Title: MGAL_10B015944 Heterogeneous nuclear ribonucleoprotein A1/A3 in Mytilus galloprovincialis

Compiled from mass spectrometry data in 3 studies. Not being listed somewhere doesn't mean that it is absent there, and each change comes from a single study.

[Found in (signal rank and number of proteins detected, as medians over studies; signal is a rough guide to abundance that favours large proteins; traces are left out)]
- gill	rank 520 of 3600 (1 study)
- oocytes	rank 840 of 2700 (1 study)
- hemocytes	rank 600 of 1100 (1 study)